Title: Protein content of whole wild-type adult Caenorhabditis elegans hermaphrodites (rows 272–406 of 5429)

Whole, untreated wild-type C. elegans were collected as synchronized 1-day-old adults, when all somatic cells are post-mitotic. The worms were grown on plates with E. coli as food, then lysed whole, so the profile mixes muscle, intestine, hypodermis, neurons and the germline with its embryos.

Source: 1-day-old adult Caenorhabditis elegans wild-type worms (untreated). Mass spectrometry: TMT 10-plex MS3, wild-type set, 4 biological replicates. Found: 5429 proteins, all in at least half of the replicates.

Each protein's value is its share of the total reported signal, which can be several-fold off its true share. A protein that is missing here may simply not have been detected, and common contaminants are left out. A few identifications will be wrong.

{"rank": 272, "gene name": "CELE_Y48G8AL.5", "protein": "tRNA (cytosine(34)-C(5))-methyltransferase", "abundance (ppm)": 680}
{"rank": 273, "gene name": "CELE_T25C12.3", "protein": "C-type LECtin", "abundance (ppm)": 680}
{"rank": 274, "gene name": "C05C10.3", "protein": "Probable succinyl-CoA:3-ketoacid coenzyme A transferase, mitochondrial", "abundance (ppm)": 680}
{"rank": 275, "gene name": "pqn-87", "protein": "Prion-like-(Q/N-rich)-domain-bearing protein", "abundance (ppm)": 680}
{"rank": 276, "gene name": "eif-3.l", "protein": "Eukaryotic translation initiation factor 3 subunit L", "abundance (ppm)": 680}
{"rank": 277, "gene name": "kars-1", "protein": "Lysine--tRNA ligase", "abundance (ppm)": 680}
{"rank": 278, "gene name": "rpl-15", "protein": "Large ribosomal subunit protein eL15", "abundance (ppm)": 670}
{"rank": 279, "gene name": "glh-1", "protein": "ATP-dependent RNA helicase glh-1", "abundance (ppm)": 670}
{"rank": 280, "gene name": "xrn-1", "protein": "5'-3' exoribonuclease 1", "abundance (ppm)": 670}
{"rank": 281, "gene name": "rps-22", "protein": "Ribosomal Protein, Small subunit", "abundance (ppm)": 670}
{"rank": 282, "gene name": "nuo-5", "protein": "NADH Ubiquinone Oxidoreductase", "abundance (ppm)": 670}
{"rank": 283, "gene name": "idha-1", "protein": "Probable isocitrate dehydrogenase [NAD] subunit alpha, mitochondrial", "abundance (ppm)": 670}
{"rank": 284, "gene name": "cra-1", "protein": "N-terminal acetyltransferase B complex subunit NAA25 homolog", "abundance (ppm)": 670}
{"rank": 285, "gene name": "ama-1", "protein": "DNA-directed RNA polymerase II subunit RPB1", "abundance (ppm)": 670}
{"rank": 286, "gene name": "aagr-4", "protein": "Acid Alpha Glucosidase Relate", "abundance (ppm)": 660}
{"rank": 287, "gene name": "rpl-23", "protein": "Large ribosomal subunit protein uL14", "abundance (ppm)": 660}
{"rank": 288, "gene name": "tdo-2", "protein": "Tryptophan 2,3-dioxygenase", "abundance (ppm)": 660}
{"rank": 289, "gene name": "spg-7", "protein": "AFG3-like protein spg-7", "abundance (ppm)": 660}
{"rank": 290, "gene name": "B0272.3", "protein": "Probable 3-hydroxyacyl-CoA dehydrogenase B0272.3", "abundance (ppm)": 660}
{"rank": 291, "gene name": "dhs-28", "protein": "DeHydrogenases, Short chain", "abundance (ppm)": 660}
{"rank": 292, "gene name": "nol-56", "protein": "Nucleolar protein 56", "abundance (ppm)": 650}
{"rank": 293, "gene name": "dnj-11", "protein": "DNaJ domain (Prokaryotic heat shock protein)", "abundance (ppm)": 650}
{"rank": 294, "gene name": "rps-15", "protein": "Small ribosomal subunit protein uS19", "abundance (ppm)": 650}
{"rank": 295, "gene name": "T22D1.3", "protein": "Inosine-5'-monophosphate dehydrogenase", "abundance (ppm)": 650}
{"rank": 296, "gene name": "his-1", "protein": "Histone H4", "abundance (ppm)": 640}
{"rank": 297, "gene name": "sams-1", "protein": "Probable S-adenosylmethionine synthase 1", "abundance (ppm)": 640}
{"rank": 298, "gene name": "copb-2", "protein": "Probable coatomer subunit beta'", "abundance (ppm)": 640}
{"rank": 299, "gene name": "cand-1", "protein": "Cullin-associated NEDD8-dissociated protein 1", "abundance (ppm)": 640}
{"rank": 300, "gene name": "lrp-1", "protein": "Low-density lipoprotein receptor-related protein", "abundance (ppm)": 640}
{"rank": 301, "gene name": "tcer-1", "protein": "TransCription Elongation Regulator homolog", "abundance (ppm)": 640}
{"rank": 302, "gene name": "pccb-1", "protein": "Propionyl Coenzyme A Carboxylase Beta subunit", "abundance (ppm)": 640}
{"rank": 303, "gene name": "ech-6", "protein": "Probable enoyl-CoA hydratase, mitochondrial", "abundance (ppm)": 630}
{"rank": 304, "gene name": "inos-1", "protein": "INOsitol-3-phosphate Synthase", "abundance (ppm)": 630}
{"rank": 305, "gene name": "lonp-1", "protein": "Lon protease homolog, mitochondrial", "abundance (ppm)": 630}
{"rank": 306, "gene name": "utp-20", "protein": "UTP small subunit (SSU) processome component homolog", "abundance (ppm)": 630}
{"rank": 307, "gene name": "rpn-6.1", "protein": "Probable 26S proteasome regulatory subunit rpn-6.1", "abundance (ppm)": 630}
{"rank": 308, "gene name": "vha-12", "protein": "V-type proton ATPase subunit B 1", "abundance (ppm)": 630}
{"rank": 309, "gene name": "ugt-22", "protein": "UDP-glucuronosyltransferase", "abundance (ppm)": 630}
{"rank": 310, "gene name": "haf-4", "protein": "HAlF transporter (PGP related)", "abundance (ppm)": 630}
{"rank": 311, "gene name": "CELE_K08E3.5", "protein": "UTP--glucose-1-phosphate uridylyltransferase", "abundance (ppm)": 630}
{"rank": 312, "gene name": "hpd-1", "protein": "4-hydroxyphenylpyruvate dioxygenase", "abundance (ppm)": 630}
{"rank": 313, "gene name": "irg-7", "protein": "Protein irg-7", "abundance (ppm)": 620}
{"rank": 314, "gene name": "rpoa-1", "protein": "DNA-directed RNA polymerase subunit", "abundance (ppm)": 620}
{"rank": 315, "gene name": "spt-5", "protein": "Transcription elongation factor SPT5", "abundance (ppm)": 620}
{"rank": 316, "gene name": "par-1", "protein": "Serine/threonine-protein kinase par-1", "abundance (ppm)": 620}
{"rank": 317, "gene name": "pat-12", "protein": "Protein pat-12", "abundance (ppm)": 620}
{"rank": 318, "gene name": "lmn-1", "protein": "Lamin-1", "abundance (ppm)": 620}
{"rank": 319, "gene name": "rpn-11", "protein": "26S proteasome non-ATPase regulatory subunit 14", "abundance (ppm)": 620}
{"rank": 320, "gene name": "CELE_T02G5.7", "protein": "Acetyl-CoA C-acetyltransferase", "abundance (ppm)": 620}
{"rank": 321, "gene name": "sars-1", "protein": "Probable serine--tRNA ligase, cytoplasmic", "abundance (ppm)": 620}
{"rank": 322, "gene name": "CELE_K12C11.1", "protein": "Xaa-Pro dipeptidase", "abundance (ppm)": 620}
{"rank": 323, "gene name": "dsc-4", "protein": "Microsomal triglyceride transfer protein homolog", "abundance (ppm)": 620}
{"rank": 324, "gene name": "CELE_Y22D7AL.10", "protein": "10 kDa heat shock protein, mitochondrial", "abundance (ppm)": 610}
{"rank": 325, "gene name": "phy-2", "protein": "Prolyl 4-hydroxylase subunit alpha-2", "abundance (ppm)": 610}
{"rank": 326, "gene name": "frm-1", "protein": "FERM domain (Protein4.1-ezrin-radixin-moesin) family", "abundance (ppm)": 610}
{"rank": 327, "gene name": "SRP54", "protein": "Signal recognition particle 54 kDa protein", "abundance (ppm)": 610}
{"rank": 328, "gene name": "let-502", "protein": "Rho-associated protein kinase let-502", "abundance (ppm)": 610}
{"rank": 329, "gene name": "ddx-19", "protein": "DEAD boX helicase homolog", "abundance (ppm)": 610}
{"rank": 330, "gene name": "mask-1", "protein": "Ankyrin repeat and KH domain-containing protein mask-1", "abundance (ppm)": 610}
{"rank": 331, "gene name": "acs-5", "protein": "Fatty Acid CoA Synthetase family", "abundance (ppm)": 610}
{"rank": 332, "gene name": "rps-19", "protein": "Small ribosomal subunit protein eS19", "abundance (ppm)": 610}
{"rank": 333, "gene name": "fum-1", "protein": "Probable fumarate hydratase, mitochondrial", "abundance (ppm)": 610}
{"rank": 334, "gene name": "rpl-12", "protein": "Large ribosomal subunit protein uL11", "abundance (ppm)": 610}
{"rank": 335, "gene name": "mca-2", "protein": "Calcium-transporting ATPase", "abundance (ppm)": 610}
{"rank": 336, "gene name": "asp-6", "protein": "Aspartic protease 6", "abundance (ppm)": 610}
{"rank": 337, "gene name": "CELE_ZK418.9", "protein": "K Homology domain-containing protein", "abundance (ppm)": 600}
{"rank": 338, "gene name": "cysl-2", "protein": "Bifunctional L-3-cyanoalanine synthase/cysteine synthase", "abundance (ppm)": 600}
{"rank": 339, "gene name": "rop-1", "protein": "RNA-binding protein RO60", "abundance (ppm)": 600}
{"rank": 340, "gene name": "atp-3", "protein": "ATP synthase subunit", "abundance (ppm)": 600}
{"rank": 341, "gene name": "hel-1", "protein": "Spliceosome RNA helicase DDX39B homolog", "abundance (ppm)": 600}
{"rank": 342, "gene name": "CELE_F55F8.2", "protein": "ATP-dependent RNA helicase", "abundance (ppm)": 600}
{"rank": 343, "gene name": "CELE_T14G10.5", "protein": "Coatomer subunit gamma", "abundance (ppm)": 600}
{"rank": 344, "gene name": "lap-2", "protein": "Putative aminopeptidase W07G4.4", "abundance (ppm)": 600}
{"rank": 345, "gene name": "ostb-1", "protein": "Dolichyl-diphosphooligosaccharide--protein glycosyltransferase 48 kDa subunit", "abundance (ppm)": 600}
{"rank": 346, "gene name": "rpl-14", "protein": "Ribosomal Protein, Large subunit", "abundance (ppm)": 600}
{"rank": 347, "gene name": "CELE_R02D3.1", "protein": "Saccharopine dehydrogenase", "abundance (ppm)": 600}
{"rank": 348, "gene name": "hip-1", "protein": "Hsp-70 Interacting Protein homolog", "abundance (ppm)": 600}
{"rank": 349, "gene name": "pyk-1", "protein": "Pyruvate kinase", "abundance (ppm)": 600}
{"rank": 350, "gene name": "dnj-29", "protein": "DNaJ domain (Prokaryotic heat shock protein)", "abundance (ppm)": 590}
{"rank": 351, "gene name": "pas-1", "protein": "Proteasome subunit alpha type-6", "abundance (ppm)": 590}
{"rank": 352, "gene name": "eif-3.j", "protein": "Eukaryotic Initiation Factor", "abundance (ppm)": 590}
{"rank": 353, "gene name": "ZK1307.1", "protein": "Uncharacterized protein ZK1307.1", "abundance (ppm)": 590}
{"rank": 354, "gene name": "lec-2", "protein": "32 kDa GBP", "abundance (ppm)": 590}
{"rank": 355, "gene name": "ZC434.8", "protein": "Probable arginine kinase ZC434.8", "abundance (ppm)": 590}
{"rank": 356, "gene name": "eftu-2", "protein": "Elongation Factor TU family", "abundance (ppm)": 590}
{"rank": 357, "gene name": "alh-6", "protein": "ALdehyde deHydrogenase", "abundance (ppm)": 580}
{"rank": 358, "gene name": "unc-116", "protein": "Kinesin heavy chain", "abundance (ppm)": 580}
{"rank": 359, "gene name": "acs-4", "protein": "Fatty Acid CoA Synthetase family", "abundance (ppm)": 580}
{"rank": 360, "gene name": "rbm-28", "protein": "RNA Binding Motif protein homolog", "abundance (ppm)": 580}
{"rank": 361, "gene name": "calu-1", "protein": "CALUmenin (Calcium-binding protein) homolog", "abundance (ppm)": 580}
{"rank": 362, "gene name": "prdh-1", "protein": "Proline dehydrogenase 1, mitochondrial", "abundance (ppm)": 580}
{"rank": 363, "gene name": "catp-8", "protein": "Probable manganese-transporting ATPase catp-8", "abundance (ppm)": 580}
{"rank": 364, "gene name": "gpdh-3", "protein": "Probable glycerol-3-phosphate dehydrogenase, mitochondrial", "abundance (ppm)": 580}
{"rank": 365, "gene name": "rpl-22", "protein": "Large ribosomal subunit protein eL22", "abundance (ppm)": 570}
{"rank": 366, "gene name": "icd-1", "protein": "Transcription factor BTF3 homolog", "abundance (ppm)": 570}
{"rank": 367, "gene name": "nsf-1", "protein": "Vesicle-fusing ATPase", "abundance (ppm)": 570}
{"rank": 368, "gene name": "tald-1", "protein": "Transaldolase", "abundance (ppm)": 570}
{"rank": 369, "gene name": "CELE_T14G8.3", "protein": "Hypoxia up-regulated protein 1", "abundance (ppm)": 570}
{"rank": 370, "gene name": "CELE_K02F3.9", "protein": "DUF148 domain-containing protein", "abundance (ppm)": 570}
{"rank": 371, "gene name": "cul-1", "protein": "Cullin-1", "abundance (ppm)": 570}
{"rank": 372, "gene name": "lec-1", "protein": "32 kDa beta-galactoside-binding lectin", "abundance (ppm)": 570}
{"rank": 373, "gene name": "snrp-200", "protein": "U5 small nuclear ribonucleoprotein 200 kDa helicase", "abundance (ppm)": 570}
{"rank": 374, "gene name": "rplp-1", "protein": "Large ribosomal subunit protein P1", "abundance (ppm)": 570}
{"rank": 375, "gene name": "copa-1", "protein": "Coatomer subunit alpha", "abundance (ppm)": 570}
{"rank": 376, "gene name": "men-1", "protein": "Malic enzyme", "abundance (ppm)": 560}
{"rank": 377, "gene name": "C12D8.1", "protein": "K Homology domain-containing protein", "abundance (ppm)": 560}
{"rank": 378, "gene name": "dlat-1", "protein": "Dihydrolipoyllysine-residue acetyltransferase component of pyruvate dehydrogenase complex, mitochondrial", "abundance (ppm)": 560}
{"rank": 379, "gene name": "erfa-3", "protein": "Eukaryotic Release FActor homolog", "abundance (ppm)": 560}
{"rank": 380, "gene name": "pdi-6", "protein": "Protein disulfide-isomerase A6 homolog", "abundance (ppm)": 560}
{"rank": 381, "gene name": "abce-1", "protein": "ABC transporter, class E", "abundance (ppm)": 560}
{"rank": 382, "gene name": "pfk-1.1", "protein": "ATP-dependent 6-phosphofructokinase 1", "abundance (ppm)": 560}
{"rank": 383, "gene name": "vha-10", "protein": "Probable V-type proton ATPase subunit G", "abundance (ppm)": 560}
{"rank": 384, "gene name": "alh-9", "protein": "Putative aldehyde dehydrogenase family 7 member A1 homolog", "abundance (ppm)": 560}
{"rank": 385, "gene name": "rpt-2", "protein": "Probable 26S proteasome regulatory subunit 4", "abundance (ppm)": 560}
{"rank": 386, "gene name": "csr-1", "protein": "Chromosome-Segregation and RNAi deficient", "abundance (ppm)": 560}
{"rank": 387, "gene name": "CELE_ZK809.3", "protein": "NADH dehydrogenase [ubiquinone] 1 beta subcomplex subunit 6", "abundance (ppm)": 550}
{"rank": 388, "gene name": "hadb-1", "protein": "Probable 3-ketoacyl-CoA thiolase", "abundance (ppm)": 550}
{"rank": 389, "gene name": "ccar-1", "protein": "CCAR1 homolog", "abundance (ppm)": 550}
{"rank": 390, "gene name": "pas-4", "protein": "Proteasome subunit alpha type-7", "abundance (ppm)": 550}
{"rank": 391, "gene name": "rps-11", "protein": "Ribosomal Protein, Small subunit", "abundance (ppm)": 550}
{"rank": 392, "gene name": "hars-1", "protein": "Histidine--tRNA ligase", "abundance (ppm)": 550}
{"rank": 393, "gene name": "CELE_Y54F10AM.5", "protein": "NADH dehydrogenase [ubiquinone] 1 alpha subcomplex subunit 8", "abundance (ppm)": 550}
{"rank": 394, "gene name": "sec-24.1", "protein": "Yeast SEC homolog", "abundance (ppm)": 550}
{"rank": 395, "gene name": "abcf-3", "protein": "ABC transporter, class F", "abundance (ppm)": 550}
{"rank": 396, "gene name": "copd-1", "protein": "Probable coatomer subunit delta", "abundance (ppm)": 550}
{"rank": 397, "gene name": "eef-1B.2", "protein": "Probable elongation factor 1-beta/1-delta 2", "abundance (ppm)": 550}
{"rank": 398, "gene name": "tnt-2", "protein": "TropoNin T", "abundance (ppm)": 550}
{"rank": 399, "gene name": "cysl-1", "protein": "Cysteine synthase 1", "abundance (ppm)": 550}
{"rank": 400, "gene name": "rpl-7", "protein": "Large ribosomal subunit protein uL30", "abundance (ppm)": 550}
{"rank": 401, "gene name": "rpl-19", "protein": "Large ribosomal subunit protein eL19", "abundance (ppm)": 550}
{"rank": 402, "gene name": "cif-1", "protein": "COP9/Signalosome and eIF3 complex-shared subunit 1", "abundance (ppm)": 550}
{"rank": 403, "gene name": "pgp-9", "protein": "p-GlycoProtein related", "abundance (ppm)": 550}
{"rank": 404, "gene name": "sti-1", "protein": "Stress-induced-phosphoprotein 1", "abundance (ppm)": 540}
{"rank": 405, "gene name": "cpl-1", "protein": "Cathepsin L-like", "abundance (ppm)": 540}
{"rank": 406, "gene name": "mccc-1", "protein": "MethylCrotonoyl-Coenzyme A Carboxylase (Alpha)", "abundance (ppm)": 540}